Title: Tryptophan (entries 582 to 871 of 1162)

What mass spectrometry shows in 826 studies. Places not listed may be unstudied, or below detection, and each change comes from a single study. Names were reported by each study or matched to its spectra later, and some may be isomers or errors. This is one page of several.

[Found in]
olfactory bulb (Mus musculus): 1 study
pons (Mus musculus): 1 study
thalamus (Mus musculus): 1 study
basal ganglia (Mus musculus): 1 study
retinal pigment epithelium (Mus musculus): 1 study
macrophages (Mus musculus with Homo sapiens): 1 study
peritoneal macrophages (Mus musculus with Homo sapiens): 1 study
stress erythroid progenitors (Mus musculus): 1 study
skeletal muscle (tibialis anterior) (Mus musculus): 1 study
skeletal muscle (upper arm) (Mus musculus): 1 study
4T1 cells (Mus musculus): 1 study
cecum (Mus musculus with Escherichia coli): 1 study
hematopoietic stem and progenitor cells (Mus musculus): 1 study
tumor-infiltrating neutrophils (Mus musculus): 1 study
cecum (Mus musculus with microbial community): 1 study
intestinal epithelial cells (Mus musculus): 1 study
Fh1fl/fl cells (Mus musculus): 1 study
Fh1-/- cells (Mus musculus): 1 study
kidney epithelial cells (Mus musculus): 1 study
subcutaneous adipose tissue (Mus musculus): 1 study
mesenchymal stem cells (Mus musculus): 1 study
spleen B cells (Mus musculus): 1 study
hypothalamus neurons (Mus musculus): 1 study
tumor-associated myeloid cells (Mus musculus): 1 study
blood CD8+ T cells (Mus musculus): 1 study
spleen and lymph node CD8+ T cells (Mus musculus): 1 study
cecal contents (Mus musculus with Eggerthella lenta): 1 study
large intestine contents (Mus musculus): 1 study
large intestine contents (Mus musculus with Eggerthella lenta): 1 study
small intestine contents (Mus musculus with Eggerthella lenta): 1 study
dorsal vagal complex (Mus musculus): 1 study
choroid plexus (Mus musculus): 1 study
peripheral blood mononuclear cells (Mus musculus): 1 study
spleen macrophages (Mus musculus): 1 study
liver macrophages (Mus musculus): 1 study
dorsal root ganglion (Mus musculus): 1 study
cultured kidney cells (Mus musculus): 1 study
fetal brain (Mus musculus): 1 study
fetal heart (Mus musculus): 1 study
fetal liver (Mus musculus): 1 study
HY19636 cells (Mus musculus): 1 study
MEL cells (Mus musculus): 1 study
erythroid progenitor cells (Mus musculus): 1 study
brainstem (Mus musculus): 1 study
embryonic liver (Mus musculus): 1 study
embryonic cerebrospinal fluid (Mus musculus): 1 study
colon mucosa (Mus musculus): 1 study
extraocular muscle (Mus musculus): 1 study
CAR-T cells (Mus musculus): 1 study
CD8 CAR-T cells (Mus musculus): 1 study
bladder (Mus musculus): 1 study
pancreas (Mus musculus): 1 study
thymus (Mus musculus): 1 study
tongue (Mus musculus): 1 study
microglia (Mus musculus): 1 study
stomach contents (Mus musculus): 1 study
proximal small intestine contents (Mus musculus): 1 study
mid small intestine contents (Mus musculus): 1 study
distal small intestine contents (Mus musculus): 1 study
white adipose tissue (Mus musculus): 1 study
amygdala (Mus musculus): 1 study
feces (Mus musculus with Limosilactobacillus reuteri): 1 study
bronchoalveolar lavage fluid (Mus musculus): 1 study
bone marrow-derived macrophages (Mus musculus with Escherichia coli): 1 study
extensor digitorum longus muscle (Mus musculus): 1 study
lung tumor-derived cell lines (Mus musculus): 1 study
MPNST cell lines (Mus musculus): 1 study
3T3-L1 cells (Mus musculus): 1 study
HY15549 cells (Mus musculus): 1 study
natural killer cells (Mus musculus): 1 study
astrocytes (Mus musculus): 1 study
portal vein plasma (Mus musculus): 1 study
small cell lung cancer cells (Mus musculus): 1 study
T cells (Mus musculus): 1 study
splenic Tfh cells (Mus musculus): 1 study
edible part (Musa acuminata): 1 study
cultured cells (Mycobacterium tuberculosis): 1 study
several tissues (Nephrolepis auriculata): 1 study
plant tissue (Nerium oleander): 1 study
several tissues (Nyssa sinensis): 1 study
edible part (Ocimum basilicum): 1 study
whole body (Oncorhynchus mykiss): 1 study
head (Oncorhynchus mykiss): 1 study
tail muscle (Oncorhynchus mykiss): 1 study
blood serum (Oncorhynchus mykiss): 1 study
dried herb (Origanum vulgare): 1 study
plant tissue (Ormosia hosiei): 1 study
ear (Oryctolagus cuniculus): 1 study
skeletal muscle (Oryctolagus cuniculus): 1 study
caryopsis (Oryza sativa): 1 study
seed (Oryza sativa): 1 study
mixed tissues (Oryza sativa): 1 study
flag leaf (Oryza sativa): 1 study
several tissues (Osmanthus fragrans): 1 study
rumen fluid (Ovis aries): 1 study
gonad (Palaemon serratus): 1 study
hepatopancreas (Palaemon serratus): 1 study
nervous gland (Palaemon serratus): 1 study
fruit (Passiflora edulis): 1 study
plant tissue (Passiflora edulis): 1 study
plant tissue (Perilla frutescens): 1 study
fruit (Persea americana): 1 study
plant tissue (Persicaria chinensis): 1 study
dried herb (Petroselinum crispum): 1 study
seed (Phaseolus lunatus): 1 study
edible part (Phaseolus vulgaris): 1 study
fruit (Phoenix dactylifera): 1 study
plant tissue (Phyllostachys edulis): 1 study
fruit (Physalis pruinosa): 1 study
whole plant tissues (Physcomitrium patens): 1 study
plant tissue (Pinellia ternata): 1 study
pine nuts (Pinus sp.): 1 study
leaf (Piper): 1 study
plant extract (Piper arboreum): 1 study
plant extract (Piper fimbriulatum): 1 study
plant extract (Piper nigrum): 1 study
seed (Pisum sativum): 1 study
plant tissue (Pithecellobium dulce): 1 study
red blood cells (Plasmodium falciparum with Homo sapiens): 1 study
cultured cells (Plasmodium falciparum): 1 study
infected red blood cells (Plasmodium falciparum): 1 study
plant tissue (Platycodon grandiflorus): 1 study
plant tissue (Pleuropterus multiflorus): 1 study
plant tissue (Polygonatum cyrtonema): 1 study
leaf (Populus tremula x Populus tremuloides): 1 study
cultured cells (Porphyromonas gingivalis): 1 study
plant tissue (Portulaca oleracea): 1 study
fruit (Prunus armeniaca): 1 study
cherry (Prunus avium): 1 study
plant tissue (Prunus persica): 1 study
cultured cells (Pseudo-nitzschia multistriata): 1 study
cultured cells (Pseudomonas aeruginosa): 1 study
fruit (Psidium guajava): 1 study
several tissues (Pterocarpus macrocarpus): 1 study
several tissues (Punica granatum): 1 study
plant tissue (Quercus aliena): 1 study
several tissues (Raphanus sativus): 1 study
root (Raphanus sativus): 1 study
feces (Rattus norvegicus): 1 study
cecal contents (Rattus norvegicus): 1 study
H9c2 cells (Rattus norvegicus): 1 study
duodenum (Rattus norvegicus): 1 study
ileum (Rattus norvegicus): 1 study
placenta (Rattus norvegicus): 1 study
kidney cortex (Rattus norvegicus): 1 study
kidney outer medulla (Rattus norvegicus): 1 study
amniotic fluid (Rattus norvegicus): 1 study
retina (Rattus norvegicus): 1 study
renal medulla (Rattus norvegicus): 1 study
cecum (Rattus norvegicus): 1 study
esophageal epithelium (Rattus norvegicus): 1 study
gastrocnemius muscle (Rattus norvegicus): 1 study
kidney (Rattus norvegicus): 1 study
brown adipose tissue (Rattus norvegicus): 1 study
white adipose tissue (Rattus norvegicus): 1 study
cortex (Rattus norvegicus): 1 study
skeletal muscle (vastus lateralis) (Rattus norvegicus): 1 study
adrenal gland (Rattus norvegicus): 1 study
colon (Rattus norvegicus): 1 study
spleen (Rattus norvegicus): 1 study
ovary (Rattus norvegicus): 1 study
small intestine (Rattus norvegicus): 1 study
vena cava (Rattus norvegicus): 1 study
cerebrospinal fluid (Rattus norvegicus): 1 study
cerebral cortex (Rattus norvegicus): 1 study
mesenchymal stem cells (Rattus norvegicus): 1 study
pelvic floor muscle (Rattus sp.): 1 study
feces (Rhinoceros unicornis): 1 study
plant tissue (Rhynchosia volubilis): 1 study
plant tissue (Robinia pseudoacacia): 1 study
plant tissue (Rosa multiflora): 1 study
plant tissue (Rostellularia procumbens): 1 study
fruit (Rubus idaeus): 1 study
cultured cells (Ruegeria pomeroyi): 1 study
yeast (Saccharomyces cerevisiae): 1 study
mixed tissues (Sagittaria trifolia): 1 study
salmon (Salmo salar): 1 study
herb (Salvia officinalis): 1 study
herb (Salvia rosmarinus): 1 study
plant tissue (Schisandra chinensis): 1 study
plant tissue (Scutellaria barbata): 1 study
plant tissue (Sedum alfredii): 1 study
plant tissue (Selaginella moellendorffii): 1 study
plant tissue (Sesbania cannabina): 1 study
ovary (Solanum lycopersicum): 1 study
fruit endocarp (Solanum lycopersicum): 1 study
fruit locular tissue (Solanum lycopersicum): 1 study
fruit mesocarp (Solanum lycopersicum): 1 study
fruit placenta (Solanum lycopersicum): 1 study
root (Solanum lycopersicum): 1 study
seed (Solanum lycopersicum): 1 study
seedling (Solanum lycopersicum): 1 study
fruit skin (Solanum lycopersicum): 1 study
tomato paste (Solanum lycopersicum): 1 study
petiole (Solanum lycopersicum): 1 study
seed (Solanum lycopersicum with Solanum pimpinellifolium): 1 study
edible part (Solanum lycopersicum): 1 study
plant tissue (Solanum nigrum): 1 study
tuber (Solanum tuberosum): 1 study
edible part (Solanum tuberosum): 1 study
several tissues (Solidago canadensis): 1 study
blood plasma (Sorex araneus): 1 study
root (Sorghum bicolor): 1 study
edible part (Spinacia oleracea): 1 study
whole animal (Squamata): 1 study
plant tissue (Stachyurus yunnanensis): 1 study
plant tissue (Stemona japonica): 1 study
cultured cells (Streptococcus gordonii): 1 study
cultured cells (Streptococcus oralis): 1 study
pork muscle (Sus scrofa): 1 study
skeletal muscle (Sus scrofa): 1 study
feces (Sus scrofa): 1 study
feces (Sus scrofa with Escherichia coli): 1 study
kidney perfusate (Sus scrofa): 1 study
urine (Sus scrofa): 1 study
cultured cells (Symbiodinium microadriaticum): 1 study
mixed tissues (Syzygium hancei): 1 study
plant tissue (Tamarindus indica): 1 study
blood plasma (Tamiasciurus hudsonicus): 1 study
mixed tissues (Taxus wallichiana): 1 study
larva (Tenebrio molitor): 1 study
chocolate (Theobroma cacao): 1 study
milk chocolate (Theobroma cacao with Bos taurus): 1 study
root (Thesium chinense): 1 study
haustorium (Thesium chinense): 1 study
spicy raw tuna (Thunnus): 1 study
herb (Thymus vulgaris): 1 study
mixed tissues (Toxicodendron succedaneum): 1 study
several tissues (Triticum aestivum): 1 study
bread (Triticum aestivum): 1 study
flour (Triticum aestivum): 1 study
grain (Triticum aestivum): 1 study
wheat gluten food (Triticum aestivum): 1 study
flag leaf (Triticum aestivum): 1 study
flour (Triticum durum): 1 study
grain (Triticum durum): 1 study
cultured cells (Trypanosoma brucei brucei): 1 study
fruit (Vaccinium corymbosum): 1 study
cranberry juice (Vaccinium macrocarpon): 1 study
plant tissue (Vernicia fordii): 1 study
cultured cells (Vibrio cholerae): 1 study
seed (Vigna angularis): 1 study
cowpea seeds (Vigna unguiculata): 1 study
seed (Vigna unguiculata): 1 study
white wine (Vitis vinifera): 1 study
grape (Vitis vinifera): 1 study
green grape (Vitis vinifera): 1 study
plant tissue (Wisteria sinensis): 1 study
tadpole (Xenopus tropicalis): 1 study
tail (Xenopus tropicalis): 1 study
whole tadpole (Xenopus tropicalis): 1 study
silage (Zea mays): 1 study
grain (Zea mays): 1 study
young ear (Zea mays): 1 study
corn (Zea mays): 1 study
several tissues (Zea mays): 1 study
corn-based feed (Zea mays): 1 study
endosperm (Zea mays): 1 study
leaf (Zea mays with Cochliobolus heterostrophus): 1 study
gut (microbial community with Mus musculus): 1 study
small intestine contents (microbial community with Mus musculus): 1 study
cecal contents (microbial community with Mus musculus): 1 study
gut microbiome culture (microbial community): 1 study
soil (microbial community): 1 study
teriyaki sauce (microbial community): 1 study
vinegar (microbial community): 1 study
mattress dust (microbial community): 1 study
eutrophic fishpond (microbial community): 1 study
stromatolite mat (microbial community): 1 study
dental plaque (microbial community with Homo sapiens): 1 study
cecal microbiota (microbial community): 1 study
open ocean surface seawater (microbial community): 1 study
feces (microbial community with Canis lupus familiaris): 1 study
coastal seawater (microbial community): 1 study
open ocean seawater (microbial community): 1 study
seawater (microbial community): 1 study
sea ice (microbial community): 1 study
cultured cells (microbial community): 1 study
lake water column (microbial community): 1 study
oceanic water column (microbial community): 1 study
surface seawater (microbial community): 1 study
bread (food fermentation metagenome): 1 study
hot pepper sauce (food fermentation metagenome): 1 study
salami (food fermentation metagenome): 1 study
sauerkraut (food fermentation metagenome): 1 study
tempeh (food fermentation metagenome): 1 study
pickled vegetables (food fermentation metagenome): 1 study
yogurt (food fermentation metagenome): 1 study
pickled zucchini (food fermentation metagenome): 1 study
cooked minced meat (food metagenome): 1 study